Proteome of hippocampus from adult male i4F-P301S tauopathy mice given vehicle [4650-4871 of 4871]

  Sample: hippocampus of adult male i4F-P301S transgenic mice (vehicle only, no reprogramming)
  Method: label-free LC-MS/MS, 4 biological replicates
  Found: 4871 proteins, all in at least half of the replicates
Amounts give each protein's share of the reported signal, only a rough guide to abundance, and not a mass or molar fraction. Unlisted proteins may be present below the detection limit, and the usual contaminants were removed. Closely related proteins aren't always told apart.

rank	gene name	abundance (ppm)
4650	Nacc2	1.4
4651	Kank3	1.4
4652	Fcgr4	1.4
4653	Zswim8	1.3
4654	Nav1	1.3
4655	Cdc73	1.3
4656	Irf2bp1	1.3
4657	Armc8	1.3
4658	Q9CWB7	1.3
4659	Hypk	1.3
4660	Reln	1.3
4661	Cyp51a1	1.3
4662	Lrch3	1.3
4663	Gbp1	1.3
4664	Grp	1.3
4665	Map4k4	1.3
4666	Rab3il1	1.3
4667	H2ax	1.3
4668	Snx24	1.3
4669	Eeig1	1.3
4670	Fam210b	1.3
4671	Epha6	1.3
4672	Otub2	1.3
4673	Coil	1.3
4674	Amfr	1.3
4675	Olfml3	1.3
4676	Ythdc1	1.3
4677	H2-Aa	1.3
4678	Rraga	1.2
4679	Q5EBG8	1.2
4680	Polr2g	1.2
4681	Ctsc	1.2
4682	Grm8	1.2
4683	Cep41	1.2
4684	Ankh	1.2
4685	Ptprk	1.2
4686	Fkbp9	1.2
4687	Cdc40	1.2
4688	Mvd	1.2
4689	Ugt1a2	1.2
4690	Gjc2	1.2
4691	Col15a1	1.1
4692	Garnl3	1.1
4693	Inhca	1.1
4694	Fam107b	1.1
4695	Limd1	1.1
4696	Fggy	1.1
4697	Tle3	1.1
4698	Usp39	1.1
4699	Wipf3	1.1
4700	Celf4	1.1
4701	Dennd5b	1.1
4702	Bysl	1.1
4703	Gal3st3	1.1
4704	Btf3	1.1
4705	Phyh	1.1
4706	Slc22a4	1.1
4707	Pcid2	1.1
4708	Sowahc	1.1
4709	Irf2bp2	1.1
4710	Mrtfa	1
4711	Tspan14	1
4712	Stk10	1
4713	Slc7a2	1
4714	Slc13a5	1
4715	Igkv5-48	1
4716	Trip10	1
4717	Enc1	1
4718	Tmem63a	1
4719	Hacl1	1
4720	Stxbp2	1
4721	Icoslg	0.99
4722	Arhgef28	0.99
4723	Tmem132e	0.98
4724	Q8K207	0.98
4725	Khdrbs2	0.98
4726	Ppp1r16b	0.98
4727	Gmfg	0.98
4728	Kif21b	0.97
4729	Hmgn3	0.97
4730	Carmil3	0.97
4731	Os9	0.96
4732	Cnot4	0.96
4733	Zc3h4	0.96
4734	Ephb3	0.95
4735	Glcci1	0.95
4736	Tor3a	0.95
4737	Yipf5	0.95
4738	Slpi	0.94
4739	Ark2n	0.94
4740	Tlcd4	0.93
4741	Riox1	0.91
4742	Ccn3	0.9
4743	Xpo5	0.89
4744	Tmf1	0.88
4745	Siae	0.87
4746	Myt1l	0.86
4747	Usp12	0.85
4748	Sting1	0.85
4749	Dynlt1	0.84
4750	Mtm1	0.84
4751	Nudt13	0.84
4752	Vav1	0.83
4753	Oas1a	0.83
4754	Ogfr	0.83
4755	Ncor1	0.83
4756	Ugt8	0.83
4757	Parp9	0.82
4758	Vstm2l	0.81
4759	Abcc4	0.81
4760	Smarcd3	0.8
4761	Neurod2	0.79
4762	Mtpap	0.79
4763	Slco1c1	0.78
4764	Ankle2	0.78
4765	Trim44	0.77
4766	Wdr33	0.77
4767	Cyp20a1	0.77
4768	Nudt12	0.76
4769	Tradd	0.76
4770	Clptm1l	0.74
4771	Chl1	0.74
4772	Spp1	0.73
4773	Rbbp5	0.73
4774	Mtss1	0.73
4775	Rchy1	0.72
4776	Fcgr2	0.72
4777	Ppfibp1	0.71
4778	Slc6a13	0.71
4779	Htr1a	0.7
4780	Slc24a3	0.7
4781	Cog1	0.68
4782	Ift140	0.68
4783	Pja2	0.67
4784	Nav3	0.67
4785	Tspan31	0.66
4786	Acy3	0.66
4787	P01630	0.64
4788	Znfx1	0.63
4789	Mtnd5	0.63
4790	Hmgn1	0.63
4791	Exosc2	0.62
4792	Slc6a5	0.61
4793	Mrc1	0.61
4794	Ptx3	0.61
4795	Msi1	0.61
4796	Reps1	0.6
4797	Polr2m	0.6
4798	Cacna1c	0.6
4799	Cacna1h	0.59
4800	Poglut3	0.59
4801	Kcnq3	0.59
4802	Sowaha	0.58
4803	Tns3	0.57
4804	Zc3h11a	0.57
4805	Pard3	0.57
4806	Akap13	0.56
4807	Cds1	0.56
4808	Afap1l2	0.55
4809	Eml3	0.55
4810	Ajap1	0.55
4811	Dhps	0.53
4812	Aspg	0.52
4813	Gbp5	0.51
4814	Dapk1	0.51
4815	Xaf1	0.5
4816	Usp54	0.5
4817	Heatr3	0.49
4818	Lrrc8d	0.47
4819	Nfat5	0.46
4820	Rcn3	0.46
4821	Rragb	0.46
4822	N4bp3	0.46
4823	Nde1	0.45
4824	Cyb5d2	0.45
4825	Gvin1	0.44
4826	Sipa1	0.44
4827	Rmdn2	0.43
4828	Vstm2b	0.42
4829	Myo1e	0.41
4830	Rapgef3	0.41
4831	Gstm6	0.41
4832	P01786	0.4
4833	Sgsm2	0.4
4834	Il33	0.39
4835	Ganc	0.38
4836	Spats2	0.38
4837	Mpeg1	0.38
4838	Bloc1s3	0.38
4839	Acap2	0.37
4840	Sun2	0.37
4841	Jund	0.37
4842	Atp9b	0.36
4843	Erich5	0.36
4844	Smtn	0.34
4845	Pds5a	0.33
4846	H2-Ab1	0.33
4847	Agap2	0.33
4848	Brinp2	0.31
4849	Nosip	0.31
4850	Pwp1	0.31
4851	Nrsn1	0.31
4852	Pyhin1	0.31
4853	Gramd1a	0.3
4854	Myof	0.29
4855	Fam131a	0.29
4856	Kctd3	0.26
4857	Eml6	0.26
4858	Zbp1	0.24
4859	Fhl3	0.23
4860	Casp6	0.21
4861	Ptp4a1	0.2
4862	Phf11	0.19
4863	Herc2	0.13
4864	P01750	0.13
4865	Cachd1	0.097
4866	Crb2	0.086
4867	Prkn	0.084
4868	F12	0.047
4869	Ldb3	0.031
4870	Nmes1	0.023
4871	Pf4	0.011